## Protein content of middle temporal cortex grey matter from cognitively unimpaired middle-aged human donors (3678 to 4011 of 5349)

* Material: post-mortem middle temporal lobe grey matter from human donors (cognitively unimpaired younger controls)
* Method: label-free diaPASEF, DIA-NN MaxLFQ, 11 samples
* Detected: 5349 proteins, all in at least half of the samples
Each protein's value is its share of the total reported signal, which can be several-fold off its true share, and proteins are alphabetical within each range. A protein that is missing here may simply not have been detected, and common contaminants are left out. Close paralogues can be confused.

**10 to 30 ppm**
readthrough, FERM domain-containing protein (A0A8I5KWQ7); Alpha-aminoadipic semialdehyde synthase, mitochondrial (AASS); ATP-binding cassette sub-family B member 10, mitochondrial (ABCB10); ATP-binding cassette sub-family F member 2 (ABCF2); Alpha/beta hydrolase domain-containing protein 17B (ABHD17B); Actin-binding LIM protein 3 (ABLIM3); Golgi resident protein GCP60 (ACBD3); Acetyl-coenzyme A synthetase, cytoplasmic (ACSS2); Adhesion G-protein coupled receptor G1 (ADGRG1); Adipose-secreted signaling protein (ADISSP); ADP-ribosylhydrolase ARH3 (ADPRS); ATPase family gene 2 protein homolog B (AFG2B); Arf-GAP domain and FG repeat-containing protein 2 (AGFG2); Protein argonaute-1 (AGO1); A-kinase anchor protein 1, mitochondrial (AKAP1); A-kinase anchor protein 9 (AKAP9); Alkaline phosphatase, tissue-nonspecific isozyme (ALPL); Protein AMN1 homolog (AMN1); AMP deaminase 3 (AMPD3); Serine/threonine-protein phosphatase 6 regulatory ankyrin repeat subunit A (ANKRD28); Ankyrin repeat domain-containing protein 46 (ANKRD46); Anoctamin-10 (ANO10); Arf-GAP with Rho-GAP domain, ANK repeat and PH domain-containing protein 1 (ARAP1).
Arginine and glutamate-rich protein 1 (ARGLU1); Rho GTPase-activating protein 12 (ARHGAP12); Rho guanine nucleotide exchange factor 10 (ARHGEF10); Rho guanine nucleotide exchange factor 10-like protein (ARHGEF10L); Aspartate beta-hydroxylase domain-containing protein 2 (ASPHD2); Tether containing UBX domain for GLUT4 (ASPSCR1); Isoaspartyl peptidase/L-asparaginase (ASRGL1); Autophagy-related protein 16-1 (ATG16L1); Autophagy-related protein 2 homolog A (ATG2A); Phospholipid-transporting ATPase IB (ATP8A2); Ataxin-2 (ATXN2); Ataxin-2-like protein (ATXN2L); Bcl-2-like protein 1 (BCL2L1); BCL2/adenovirus E1B 19 kDa protein-interacting protein 3 (BNIP3); Bone marrow stromal antigen 2 (BST2); Complement C1q tumor necrosis factor-related protein 4 (C1QTNF4); Protein C3orf33 (C3orf33); VWFA and cache domain-containing protein 1 (CACHD1); Multifunctional protein CAD (CAD); Caveolae-associated protein 2 (CAVIN2); E3 ubiquitin-protein ligase CBL (CBL); Cystathionine beta-synthase (CBS); Coiled-coil domain-containing protein 124 (CCDC124).
Coiled-coil domain-containing protein 91 (CCDC91); Cadherin-6 (CDH6); Centrin-2 (CETN2); Chitinase domain-containing protein 1 (CHID1); CAP-Gly domain-containing linker protein 3 (CLIP3); Calmin (CLMN); Methylosome subunit pICln (CLNS1A); UMP-CMP kinase 2, mitochondrial (CMPK2); CCR4-NOT transcription complex subunit 7 (CNOT7); CCR4-NOT transcription complex subunit 9 (CNOT9); Contactin-3 (CNTN3); Contactin-associated protein-like 4 (CNTNAP4); Cytochrome c oxidase assembly factor 1 homolog (COA1); Cytochrome c oxidase assembly factor 7 (COA7); Conserved oligomeric Golgi complex subunit 5 (COG5); COMM domain-containing protein 5 (COMMD5); Isoform of Q6QEF8, Coronin (CORO6); Carboxypeptidase M (CPM); Protein cereblon (CRBN); CUB and sushi domain-containing protein 2 (CSMD2); Beta-catenin-like protein 1 (CTNNBL1); Cortactin-binding protein 2 (CTTNBP2); Cytochrome b-245 chaperone 1 (CYBC1).
Cytoglobin (CYGB); Cysteine-rich and transmembrane domain-containing protein 1 (CYSTM1); Cytohesin-1 (CYTH1); DCN1-like protein 3 (DCUN1D3); DCN1-like protein 5 (DCUN1D5); ATP-dependent RNA helicase DDX3Y (DDX3Y); ATP-dependent RNA helicase DDX42 (DDX42); Deoxyribose-phosphate aldolase (DERA); Diacylglycerol kinase zeta (DGKZ); Dihydroorotate dehydrogenase (quinone), mitochondrial (DHODH); DIS3-like exonuclease 2 (DIS3L2); DnaJ homolog subfamily C member 25 (DNAJC25); DnaJ homolog subfamily C member 8 (DNAJC8); Dipeptidyl peptidase 9 (DPP9); Dual specificity protein phosphatase 23 (DUSP23); Evolutionarily conserved signaling intermediate in Toll pathway, mitochondrial (ECSIT); Selenocysteine-specific elongation factor (EEFSEC); Eukaryotic translation initiation factor 1A, Y-chromosomal (EIF1AY); Translation initiation factor eIF2B subunit beta (EIF2B2); Eukaryotic translation initiation factor 3 subunit D (EIF3D); Isoform of O60573, Eukaryotic translation initiation factor 4E family member 2 (EIF4E2); ELMO domain-containing protein 1 (ELMOD1); Elongator complex protein 1 (ELP1).
Elongator complex protein 2 (ELP2); Elongator complex protein 3 (ELP3); Endonuclease G, mitochondrial (ENDOG); Bis(5'-adenosyl)-triphosphatase ENPP4 (ENPP4); Protein 4.1 (EPB41); Ephrin type-B receptor 3 (EPHB3); Endoplasmic reticulum aminopeptidase 1 (ERAP1); Oxaloacetate tautomerase FAHD2A, mitochondrial (FAHD2A); F-box only protein 22 (FBXO22); FGFR1 oncogene partner 2 (FGFR1OP2); Polyphosphoinositide phosphatase (FIG4); Filamin-C (FLNC); Leucine-rich repeat transmembrane protein FLRT2 (FLRT2); FERM domain-containing protein 4A (FRMD4A); Protein furry homolog-like (FRYL); FUN14 domain-containing protein 1 (FUNDC1); Gamma-aminobutyric acid receptor subunit alpha-5 (GABRA5); Guanidinoacetate N-methyltransferase (GAMT); Golgi-specific brefeldin A-resistance guanine nucleotide exchange factor 1 (GBF1); 2-amino-3-ketobutyrate coenzyme A ligase, mitochondrial (GCAT); Stalled ribosome sensor GCN1 (GCN1); GDP-D-glucose phosphorylase 1 (GDPGP1); Glutathione hydrolase 5 proenzyme (GGT5).
Glucose-induced degradation protein 8 homolog (GID8); Glomulin (GLMN); Ganglioside GM2 activator (GM2A); Mannose-1-phosphate guanylyltransferase regulatory subunit alpha (GMPPA); Golgi membrane protein 1 (GOLM1); GPI-anchor transamidase component GPAA1 (GPAA1); Golgi pH regulator A (GPR89A); GRAM domain-containing protein 4 (GRAMD4); Glutamate receptor ionotropic, kainate 2 (GRIK2); Glycogenin-1 (GYG1); Isoform of Q92522, H1.10 linker histone (H1-10); Histidine--tRNA ligase, mitochondrial (HARS2); Host cell factor 1 (HCFC1); Potassium/sodium hyperpolarization-activated cyclic nucleotide-gated channel 2 (HCN2); Protein deacetylase HDAC6 (HDAC6); Haloacid dehalogenase-like hydrolase domain-containing 5 (HDHD5); HEAT repeat-containing protein 5B (HEATR5B); E3 ubiquitin-protein ligase HECTD1 (HECTD1); HLA class I histocompatibility antigen, C alpha chain (HLA-C); Homer protein homolog 2 (HOMER2); Protein Hook homolog 1 (HOOK1); Heat shock 70 kDa protein 12B (HSPA12B); Heat shock protein beta-6 (HSPB6).
Isocitrate dehydrogenase [NADP] cytoplasmic (IDH1); Immunoglobulin heavy constant gamma 2 (IGHG2); Immunoglobulin lambda constant 2 (IGLC2); Protein Red (IK); Insulin receptor (INSR); IQ motif and SEC7 domain-containing protein 3 (IQSEC3); Inositol-3-phosphate synthase 1 (ISYNA1); Integrin alpha-6 (ITGA6); Tyrosine-protein kinase JAK1 (JAK1); Junctophilin-1 (JPH1); Potassium voltage-gated channel subfamily A member 6 (KCNA6); Voltage-gated potassium channel KCNC1 (KCNC1); ATP-sensitive inward rectifier potassium channel 10 (KCNJ10); UPF0606 protein KIAA1549 (KIAA1549); Kinesin heavy chain isoform 5A (KIF5A); Ragulator complex protein LAMTOR2 (LAMTOR2); Probable D-lactate dehydrogenase, mitochondrial (LDHD); LEM domain-containing protein 2 (LEMD2); Galectin-8 (LGALS8); Protein lin-7 homolog B (LIN7B); Leucine-rich repeat and fibronectin type-III domain-containing protein 2 (LRFN2); Leucine-rich repeat and fibronectin type-III domain-containing protein 4 (LRFN4); Leucine-rich repeat and fibronectin type-III domain-containing protein 5 (LRFN5).
Leucine-rich repeat-containing protein 14 (LRRC14); Leucine-rich repeat-containing protein 20 (LRRC20); Volume-regulated anion channel subunit LRRC8B (LRRC8B); LysM and putative peptidoglycan-binding domain-containing protein 1 (LYSMD1); Lysozyme C (LYZ); Core histone macro-H2A.2 (MACROH2A2); Mitogen-activated protein kinase kinase kinase 7 (MAP3K7); Mitogen-activated protein kinase kinase kinase kinase 3 (MAP4K3); Mitogen-activated protein kinase 11 (MAPK11); Mitogen-activated protein kinase 8 (MAPK8); Methionine--tRNA ligase, mitochondrial (MARS2); Methylmalonyl-CoA epimerase, mitochondrial (MCEE); Guanine nucleotide exchange factor DBS (MCF2L); Uroporphyrinogen-III synthase (Mgu); Modulator of apoptosis 1 (MOAP1); Multiple PDZ domain protein (MPDZ); MAGUK p55 subfamily member 7 (MPP7); Large ribosomal subunit protein uL15m (MRPL15); Large ribosomal subunit protein bL21m (MRPL21); Large ribosomal subunit protein bL27m (MRPL27); Large ribosomal subunit protein uL4m (MRPL4); Large ribosomal subunit protein mL49 (MRPL49); Large ribosomal subunit protein mL50 (MRPL50).
Small ribosomal subunit protein uS15m (MRPS15); Small ribosomal subunit protein mS26 (MRPS26); Methylsterol monooxygenase 1 (MSMO1); Mitochondrial peptide methionine sulfoxide reductase (MSRA); Myotubularin (MTM1); Myotubularin-related protein 10 (MTMR10); Mitochondrial transcription rescue factor 1 (MTRES1); Mevalonate kinase (MVK); Myosin-11 (MYH11); Unconventional myosin-Ie (MYO1E); Rab effector MyRIP (MYRIP); N-alpha-acetyltransferase 25, NatB auxiliary subunit (NAA25); N-alpha-acetyltransferase 30 (NAA30); Neuron navigator 1 (NAV1); NADH dehydrogenase (ubiquinone) complex I, assembly factor 6 (NDUFAF6); Omega-amidase NIT2 (NIT2); Glycylpeptide N-tetradecanoyltransferase 2 (NMT2); RNA cytosine C(5)-methyltransferase NSUN2 (NSUN2); Cytosolic 5'-nucleotidase 1A (NT5C1A); Acyl-coenzyme A diphosphatase NUDT19 (NUDT19); Bis(5'-nucleosyl)-tetraphosphatase [asymmetrical] (NUDT2); ADP-sugar pyrophosphatase (NUDT5); ADP-ribose pyrophosphatase, mitochondrial (NUDT9).
Nucleoporin p54 (NUP54); Nuclear pore complex protein Nup85 (NUP85); 5-oxoprolinase (OPLAH); Alpha-1-acid glycoprotein 1 (ORM1); OTU domain-containing protein 7B (OTUD7B); Polyadenylate-binding protein 1-like 2 (PABPC1L2A); Protein PALS1 (PALS1); Phosphoenolpyruvate carboxykinase [GTP], mitochondrial (PCK2); Proliferating cell nuclear antigen (PCNA); Retinal rod rhodopsin-sensitive cGMP 3',5'-cyclic phosphodiesterase subunit delta (PDE6D); Phosphoribosylformylglycinamidine synthase (PFAS); 6-phosphofructo-2-kinase/fructose-2,6-bisphosphatase 3 (PFKFB3); Geranylgeranyl transferase type-1 subunit beta (PGGT1B); Glycerol-3-phosphate phosphatase (PGP); CDP-diacylglycerol--glycerol-3-phosphate 3-phosphatidyltransferase, mitochondrial (PGS1); GPI-anchor transamidase (PIGK); Phospholipase A and acyltransferase 3 (PLAAT3); 1-phosphatidylinositol 4,5-bisphosphate phosphodiesterase eta-2 (PLCH2); Plexin-D1 (PLXND1); Calcium/calmodulin-dependent protein kinase type 1B (PNCK); Paraneoplastic antigen Ma1 (PNMA1); Paraneoplastic antigen Ma2 (PNMA2); DNA-directed RNA polymerases I, II, and III subunit RPABC3 (POLR2H).
Amidophosphoribosyltransferase (PPAT); Peptidyl-prolyl cis-trans isomerase-like 3 (PPIL3); Protein phosphatase 1 regulatory subunit 12B (PPP1R12B); Protein phosphatase 1 regulatory subunit 12C (PPP1R12C); Protein phosphatase 1 regulatory subunit 1B (PPP1R1B); Prickle-like protein 2 (PRICKLE2); Protein kinase C iota type (PRKCI); Proteasome subunit beta type-9 (PSMB9); Small ribosomal subunit protein mS39 (PTCD3); Receptor-type tyrosine-protein phosphatase gamma (PTPRG); Receptor-type tyrosine-protein phosphatase kappa (PTPRK); Receptor-type tyrosine-protein phosphatase R (PTPRR); Pumilio homolog 1 (PUM1); Rab11 family-interacting protein 2 (RAB11FIP2); Ras-related protein Rab-6C (RAB6C); Rab-like protein 2A (RABL2A); RalA-binding protein 1 (RALBP1); Serine hydrolase RBBP9 (RBBP9); Regulator of chromosome condensation (RCC1); Isoform of Q04206, RELA protein (RELA); Reticulophagy regulator 3 (RETREG3); Repulsive guidance molecule A (RGMA); Isoform of Q9UQ26, Regulating synaptic membrane exocytosis 2 (RIMS2).
RAD50-interacting protein 1 (RINT1); Rho family-interacting cell polarization regulator 1 (RIPOR1); RING finger protein 214 (RNF214); Ribosomal protein S6 kinase alpha-1 (RPS6KA1); Ribosomal protein S6 kinase alpha-3 (RPS6KA3); Ribosomal protein S6 kinase delta-1 (RPS6KC1); Small COPII coat GTPase SAR1B (SAR1B); SAP domain-containing ribonucleoprotein (SARNP); Sec1 family domain-containing protein 2 (SCFD2); Syndecan-3 (SDC3); Stromal cell-derived factor 2 (SDF2); Signal peptidase complex catalytic subunit SEC11C (SEC11C); Selenoprotein F (SELENOF); Protein SERAC1 (SERAC1); Sphingosine-1-phosphate lyase 1 (SGPL1); N-sulphoglucosamine sulphohydrolase (SGSH); Sodium-dependent proline transporter (SLC6A7); SLIT and NTRK-like protein 2 (SLITRK2); Essential MCU regulator, mitochondrial (SMDT1); WD40 repeat-containing protein SMU1 (SMU1); Synaptosomal-associated protein 23 (SNAP23); Sorting nexin-18 (SNX18); Sorting nexin-24 (SNX24).
Sorting nexin-7 (SNX7); Protein SON (SON); VPS10 domain-containing receptor SorCS2 (SORCS2); Spectrin alpha chain, erythrocytic 1 (SPTA1); Signal recognition particle 19 kDa protein (SRP19); Serine/arginine repetitive matrix protein 2 (SRRM2); Serine/arginine-rich splicing factor 6 (SRSF6); AMSH-like protease (STAMBPL1); START domain-containing protein 10 (STARD10); Stathmin-4 (STMN4); Syntaxin-18 (STX18); Sulfite oxidase, mitochondrial (SUOX); Synergin gamma (SYNRG); Synaptotagmin-17 (SYT17); Transport and Golgi organization protein 2 homolog (TANGO2); TBC1 domain family member 22A (TBC1D22A); TBC1 domain family member 5 (TBC1D5); Tubulin-specific chaperone cofactor E-like protein (TBCEL); FAST kinase domain-containing protein 4 (TBRG4); TRPM8 channel-associated factor 1 (TCAF1); Tectonin beta-propeller repeat-containing protein 2 (TECPR2); Trans-Golgi network integral membrane protein 2 (TGOLN2); THO complex subunit 3 (THOC3).
Mitochondrial import inner membrane translocase subunit Tim23 (TIMM23); Complex I assembly factor TIMMDC1, mitochondrial (TIMMDC1); Transmembrane protein 263 (TMEM263); Mechanosensitive cation channel TMEM63B (TMEM63B); Tropomodulin-3 (TMOD3); Transmembrane protein with metallophosphoesterase domain (TMPPE); EKC/KEOPS complex subunit TP53RK (TP53RK); TNF receptor-associated factor 2 (TRAF2); Trafficking protein particle complex subunit 8 (TRAPPC8); Transient receptor potential cation channel subfamily V member 2 (TRPV2); Protein tweety homolog 3 (TTYH3); Dolichyl-diphosphooligosaccharide--protein glycosyltransferase subunit TUSC3 (TUSC3); U2 snRNP-associated SURP motif-containing protein (U2SURP); Ubiquitin-conjugating enzyme E2 H (UBE2H); Ubiquitin-conjugating enzyme E2 R2 (UBE2R2); Ubiquitin-like protein 5 (UBL5); E3 ubiquitin-protein ligase UBR1 (UBR1); Ufm1-specific protease 2 (UFSP2); Serine/threonine-protein kinase ULK1 (ULK1); Protein unc-13 homolog C (UNC13C); Ubiquitin carboxyl-terminal hydrolase 25 (USP25); Ubiquitin carboxyl-terminal hydrolase 31 (USP31); Ubiquitin carboxyl-terminal hydrolase 32 (USP32).
Ubiquitin carboxyl-terminal hydrolase 4 (USP4); Vacuolar protein sorting-associated protein 37B (VPS37B); Vacuolar protein sorting-associated protein 37C (VPS37C); Vacuolar protein sorting-associated protein 41 homolog (VPS41); von Willebrand factor A domain-containing protein 5A (VWA5A); Tryptophan--tRNA ligase, mitochondrial (WARS2); Actin-binding protein WASF2 (WASF2); WASH complex subunit 2A (WASHC2A); WD repeat-containing protein 54 (WDR54); ATPase WRNIP1 (WRNIP1); Protein ZNF365 (ZNF365); Zinc finger ZZ-type and EF-hand domain-containing protein 1 (ZZEF1).